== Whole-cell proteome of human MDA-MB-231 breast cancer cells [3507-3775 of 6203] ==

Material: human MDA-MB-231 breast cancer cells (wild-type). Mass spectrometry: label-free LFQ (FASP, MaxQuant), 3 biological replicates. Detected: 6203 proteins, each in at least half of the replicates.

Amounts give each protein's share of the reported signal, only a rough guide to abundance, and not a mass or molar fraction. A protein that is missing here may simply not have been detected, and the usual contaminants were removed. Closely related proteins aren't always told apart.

gene,protein_name,share (ppm)
CDC20,Cell division cycle protein 20 homolog,14
RAB27A,Ras-related protein Rab-27A,14
MTPAP,"Poly(A) RNA polymerase, mitochondrial",14
ZDHHC5,Palmitoyltransferase ZDHHC5,14
TBC1D4,TBC1 domain family member 4,14
VPS13C,Intermembrane lipid transfer protein VPS13C,14
SNX17,Sorting nexin-17,14
VPS13A,Intermembrane lipid transfer protein VPS13A,14
SMAP1,Stromal membrane-associated protein 1,14
SPAG1,Sperm-associated antigen 1,14
GOLIM4,Golgi integral membrane protein 4,14
YY1,Transcriptional repressor protein YY1,14
MEX3D,RNA-binding protein MEX3D,14
CLPTM1L,Lipid scramblase CLPTM1L,14
SAMD4A,Protein Smaug homolog 1,14
RABL3,Rab-like protein 3,14
MRPS12,Small ribosomal subunit protein uS12m,14
ZMYND8,MYND-type zinc finger-containing chromatin reader ZMYND8,14
MRPL20,Large ribosomal subunit protein bL20m,14
BPGM,Bisphosphoglycerate mutase,14
ACOX3,Peroxisomal acyl-coenzyme A oxidase 3,14
FRMD6,FERM domain-containing protein 6,14
GCDH,"Glutaryl-CoA dehydrogenase, mitochondrial",14
SHC1,SHC-transforming protein 1,14
CPA4,Carboxypeptidase A4,14
SLC17A5,Sialin,14
FAM114A2,Protein FAM114A2,14
COX7A2L,"Cytochrome c oxidase subunit 7A2-like, mitochondrial",14
DICER1,Endoribonuclease Dicer,14
PEX5,Peroxisomal targeting signal 1 receptor,14
PAF1,RNA polymerase II-associated factor 1 homolog,14
C19orf53,Leydig cell tumor 10 kDa protein homolog,14
PIP4K2C,Phosphatidylinositol 5-phosphate 4-kinase type-2 gamma,14
RMDN3,Regulator of microtubule dynamics protein 3,14
GNG11,Guanine nucleotide-binding protein G(I)/G(S)/G(O) subunit gamma-11,14
EMC4,ER membrane protein complex subunit 4,14
PARG,Poly(ADP-ribose) glycohydrolase,14
NDC1,Nucleoporin NDC1,13
TMF1,TATA element modulatory factor,13
CASP4,Caspase-4,13
PHLDA1,Pleckstrin homology-like domain family A member 1,13
TPCN1,Two pore channel protein 1,13
HELZ2,3'-5' exoribonuclease HELZ2,13
EIF2AK4,eIF-2-alpha kinase GCN2,13
BAG5,BAG family molecular chaperone regulator 5,13
SP100,Nuclear autoantigen Sp-100,13
EXOC6B,Exocyst complex component 6B,13
PARD3,Partitioning defective 3 homolog,13
RABAC1,Prenylated Rab acceptor protein 1,13
WTAP,Pre-mRNA-splicing regulator WTAP,13
IER3IP1,Immediate early response 3-interacting protein 1,13
LSR,Lipolysis-stimulated lipoprotein receptor,13
CDK16,Cyclin-dependent kinase 16,13
RRAD,GTP-binding protein RAD,13
SHKBP1,SH3KBP1-binding protein 1,13
CEBPB,CCAAT/enhancer-binding protein beta,13
RAB8B,Ras-related protein Rab-8B,13
TAOK3,Serine/threonine-protein kinase TAO3,13
SUZ12,Polycomb protein SUZ12,13
ERGIC2,Endoplasmic reticulum-Golgi intermediate compartment protein 2,13
ZNF428,Zinc finger protein 428,13
BCL10,B-cell lymphoma/leukemia 10,13
GLMN,Glomulin,13
METTL13,eEF1A lysine and N-terminal methyltransferase,13
EMP3,Epithelial membrane protein 3,13
POLR2H,"DNA-directed RNA polymerases I, II, and III subunit RPABC3",13
DPY30,Protein dpy-30 homolog,13
RFC1,Replication factor C subunit 1,13
DOP1A,Protein DOP1A,13
ABRAXAS2,BRISC complex subunit Abraxas 2,13
CD274,Programmed cell death 1 ligand 1,13
CCDC25,Coiled-coil domain-containing protein 25,13
MAK16,Protein MAK16 homolog,13
CYB5A,Cytochrome b5,13
ARRB1,Beta-arrestin-1,13
TRADD,Tumor necrosis factor receptor type 1-associated DEATH domain protein,13
MLKL,Mixed lineage kinase domain-like protein,13
MTO1,"5-taurinomethyluridine-[tRNA] synthase subunit MTO1, mitochondrial",13
PRPF38A,Pre-mRNA-splicing factor 38A,13
FUNDC2,FUN14 domain-containing protein 2,13
EPB41L1,Band 4.1-like protein 1,13
MAN1B1,"Endoplasmic reticulum mannosyl-oligosaccharide 1,2-alpha-mannosidase",13
CENPB,Major centromere autoantigen B,13
OSGEPL1,"tRNA N6-adenosine threonylcarbamoyltransferase, mitochondrial",13
MRPL34,Large ribosomal subunit protein bL34m,13
REEP6,Receptor expression-enhancing protein 6,13
NFIC,Nuclear factor 1 C-type,13
URGCP,Up-regulator of cell proliferation,13
EIPR1,EARP and GARP complex-interacting protein 1,13
IMP4,U3 small nucleolar ribonucleoprotein protein IMP4,13
NDUFB1,NADH dehydrogenase [ubiquinone] 1 beta subcomplex subunit 1,13
PARN,Poly(A)-specific ribonuclease PARN,13
WDR26,WD repeat-containing protein 26,13
POGZ,Pogo transposable element with ZNF domain,13
SORBS3,Vinexin,13
MYO5A,Unconventional myosin-Va,13
RNF126,E3 ubiquitin-protein ligase RNF126,13
AP1S2,AP-1 complex subunit sigma-2,13
CAPN7,Calpain-7,13
RPUSD3,Mitochondrial mRNA pseudouridine synthase RPUSD3,13
ATXN3,Ataxin-3,13
TUBB4A,Tubulin beta-4A chain,13
MYG1,MYG1 exonuclease,13
ARFGAP2,ADP-ribosylation factor GTPase-activating protein 2,13
UBE2E2/UBE2E3/UBE2E1,Ubiquitin-conjugating enzyme E2 E2,13
EFHD1,EF-hand domain-containing protein D1,13
CRNKL1,Crooked neck-like protein 1,13
NADSYN1,Glutamine-dependent NAD(+) synthetase,13
PITHD1,PITH domain-containing protein 1,13
PIK3CB,"Phosphatidylinositol 4,5-bisphosphate 3-kinase catalytic subunit beta isoform",13
CDS2,Phosphatidate cytidylyltransferase 2,13
TMUB1,Transmembrane and ubiquitin-like domain-containing protein 1,13
SCARB1,Scavenger receptor class B member 1,13
NIPBL,Nipped-B-like protein,13
C12orf57,Protein C10,13
PTPN14,Tyrosine-protein phosphatase non-receptor type 14,13
NCBP3,Nuclear cap-binding protein subunit 3,13
RGL2,Ral guanine nucleotide dissociation stimulator-like 2,12
LGALS8,Galectin-8,12
CHMP1A,Charged multivesicular body protein 1a,12
NSD2,Histone-lysine N-methyltransferase NSD2,12
NT5DC2,5'-nucleotidase domain-containing protein 2,12
VPS33B,Vacuolar protein sorting-associated protein 33B,12
NELFA,Negative elongation factor A,12
PXDN,Peroxidasin homolog,12
SAMD4B,Protein Smaug homolog 2,12
FAR1,Fatty acyl-CoA reductase 1,12
COX20,"Cytochrome c oxidase assembly protein COX20, mitochondrial",12
CDK12,Cyclin-dependent kinase 12,12
MRPL22,Large ribosomal subunit protein uL22m,12
CYP20A1,Cytochrome P450 20A1,12
STX16,Syntaxin-16,12
AASS,"Alpha-aminoadipic semialdehyde synthase, mitochondrial",12
GTPBP3,"5-taurinomethyluridine-[tRNA] synthase subunit GTPB3, mitochondrial",12
WDR48,WD repeat-containing protein 48,12
RUNX1,Runt-related transcription factor 1,12
C1orf122,Uncharacterized protein C1orf122,12
PREB,Guanine nucleotide-exchange factor SEC12,12
POLA1,DNA polymerase alpha catalytic subunit,12
PLPBP,Pyridoxal phosphate homeostasis protein,12
DNAJB2,DnaJ homolog subfamily B member 2,12
FECH,"Ferrochelatase, mitochondrial",12
HPS6,BLOC-2 complex member HPS6,12
PSMG4,Proteasome assembly chaperone 4,12
IWS1,Protein IWS1 homolog,12
AGRN,Agrin,12
RAB12,Ras-related protein Rab-12,12
MRPS28,Small ribosomal subunit protein bS1m,12
COG3,Conserved oligomeric Golgi complex subunit 3,12
PEX11B,Peroxisomal membrane protein 11B,12
ZNF598,E3 ubiquitin-protein ligase ZNF598,12
SPART,Spartin,12
TMED8,Protein TMED8,12
SHROOM3,Protein Shroom3,12
DAP,Death-associated protein 1,12
SLMAP,Sarcolemmal membrane-associated protein,12
GPN1,GPN-loop GTPase 1,12
AKR1C1,Aldo-keto reductase family 1 member C1,12
SHCBP1,SHC SH2 domain-binding protein 1,12
MICAL1,[F-actin]-monooxygenase MICAL1,12
RASA2,Ras GTPase-activating protein 2,12
AAMP,Angio-associated migratory cell protein,12
MIEN1,Migration and invasion enhancer 1,12
ANKS1A,Ankyrin repeat and SAM domain-containing protein 1A,12
DOCK5,Dedicator of cytokinesis protein 5,12
HAUS3,HAUS augmin-like complex subunit 3,12
GON7,EKC/KEOPS complex subunit GON7,12
CDCA3,Cell division cycle-associated protein 3,12
WIPF1,WAS/WASL-interacting protein family member 1,12
KIF1B,Kinesin-like protein KIF1B,12
PAXX,Protein PAXX,12
TMEM263,Transmembrane protein 263,12
SSU72,RNA polymerase II subunit A C-terminal domain phosphatase SSU72,12
CERT1,Ceramide transfer protein,12
SLC30A6,Zinc transporter 6,12
MRPL32,Large ribosomal subunit protein bL32m,12
ARMC1,Armadillo repeat-containing protein 1,12
GATD1,Glutamine amidotransferase-like class 1 domain-containing protein 1,12
MED1,Mediator of RNA polymerase II transcription subunit 1,12
CCDC9B,Coiled-coil domain-containing protein 9B,12
HERC2,E3 ubiquitin-protein ligase HERC2,12
RPL3L,Ribosomal protein uL3-like,12
RBM5,RNA-binding protein 5,12
STAT6,Signal transducer and activator of transcription 6,12
TRIM24,Transcription intermediary factor 1-alpha,12
PARS2,"Probable proline--tRNA ligase, mitochondrial",12
NCK1,SH2/SH3 adapter protein NCK1,12
ABCC3,ATP-binding cassette sub-family C member 3,12
SLC27A1,Long-chain fatty acid transport protein 1,12
FMNL2,Formin-like protein 2,12
GPD1L,Glycerol-3-phosphate dehydrogenase 1-like protein,12
GPC1,Glypican-1,12
FAHD1,"Oxaloacetate tautomerase FAHD1, mitochondrial",12
CHD1,Chromodomain-helicase-DNA-binding protein 1,12
TIMM23/TIMM23B,Mitochondrial import inner membrane translocase subunit Tim23,12
ALG8,"Dolichyl pyrophosphate Glc1Man9GlcNAc2 alpha-1,3-glucosyltransferase",12
NBAS,NBAS subunit of NRZ tethering complex,12
LUC7L,Putative RNA-binding protein Luc7-like 1,12
SAAL1,Protein SAAL1,12
CYP1B1,Cytochrome P450 1B1,12
EIF4E2,Eukaryotic translation initiation factor 4E type 2,12
SMAP2,Stromal membrane-associated protein 2,12
MGLL,Monoglyceride lipase,12
BACC1,BPTF-associated chromatin complex component 1,12
CCNDBP1,Cyclin-D1-binding protein 1,12
CTNNAL1,Alpha-catulin,12
TMEM87B,Transmembrane protein 87B,12
RPRD2,Regulation of nuclear pre-mRNA domain-containing protein 2,12
ANO6,Anoctamin-6,12
EVI2B,Protein EVI2B,12
STRIP1,Striatin-interacting protein 1,12
BAD,Bcl2-associated agonist of cell death,12
PLEKHB2,Pleckstrin homology domain-containing family B member 2,12
CMTM7,CKLF-like MARVEL transmembrane domain-containing protein 7,12
MTREX,Exosome RNA helicase MTR4,12
LDAF1,Lipid droplet assembly factor 1,12
NDUFB5,"NADH dehydrogenase [ubiquinone] 1 beta subcomplex subunit 5, mitochondrial",12
DHRS1,Dehydrogenase/reductase SDR family member 1,12
SLC5A3,Sodium/myo-inositol cotransporter,12
SLC25A32,Solute carrier family 25 member 32,12
APPL2,DCC-interacting protein 13-beta,12
CDC42BPA,Serine/threonine-protein kinase MRCK alpha,12
AKAP4,A-kinase anchor protein 4,12
PLCH1,"1-phosphatidylinositol 4,5-bisphosphate phosphodiesterase eta-1",12
GADD45GIP1,Large ribosomal subunit protein mL64,12
GAS6,Growth arrest-specific protein 6,12
TIGAR,"Fructose-2,6-bisphosphatase TIGAR",12
BNIP1,Vesicle transport protein SEC20,12
GTF2H2C/GTF2H2,General transcription factor IIH subunit 2-like protein,12
ORC5,Origin recognition complex subunit 5,12
RANBP9,Ran-binding protein 9,12
GET4,Golgi to ER traffic protein 4 homolog,11
AAK1,AP2-associated protein kinase 1,11
TIMP2,Metalloproteinase inhibitor 2,11
YTHDF1,YTH domain-containing family protein 1,11
TSC2,Tuberin,11
SPPL2A,Signal peptide peptidase-like 2A,11
CPSF4,Cleavage and polyadenylation specificity factor subunit 4,11
NCAPD3,Condensin-2 complex subunit D3,11
PRIM1,DNA primase small subunit,11
RHOT2,Mitochondrial Rho GTPase 2,11
LRSAM1,E3 ubiquitin-protein ligase LRSAM1,11
CCDC33,Coiled-coil domain-containing protein 33,11
MT-CO1,Cytochrome c oxidase subunit 1,11
GOLM2,Protein GOLM2,11
RRM2B,Ribonucleoside-diphosphate reductase subunit M2 B,11
MELK,Maternal embryonic leucine zipper kinase,11
MRPS10,Small ribosomal subunit protein uS10m,11
FXN,"Frataxin, mitochondrial",11
STX18,Syntaxin-18,11
MRPS18A,Large ribosomal subunit protein mL66,11
THG1L,Probable tRNA(His) guanylyltransferase,11
NDUFB11,"NADH dehydrogenase [ubiquinone] 1 beta subcomplex subunit 11, mitochondrial",11
CFTR,Cystic fibrosis transmembrane conductance regulator,11
DNAJC19,Mitochondrial import inner membrane translocase subunit TIM14,11
KMT2A,Histone-lysine N-methyltransferase 2A,11
SPAG5,Sperm-associated antigen 5,11
UCKL1,Uridine-cytidine kinase-like 1,11
ACADSB,"Short/branched chain specific acyl-CoA dehydrogenase, mitochondrial",11
ARPP19,cAMP-regulated phosphoprotein 19,11
RNF114,E3 ubiquitin-protein ligase RNF114,11
HSF1,Heat shock factor protein 1,11
YIF1B,Protein YIF1B,11
SCAF8,SR-related and CTD-associated factor 8,11
CAMK1,Calcium/calmodulin-dependent protein kinase type 1,11
GOSR2,Golgi SNAP receptor complex member 2,11
ZC3H7B,Zinc finger CCCH domain-containing protein 7B,11
AHCYL2,Adenosylhomocysteinase 3,11
KIF14,Kinesin-like protein KIF14,11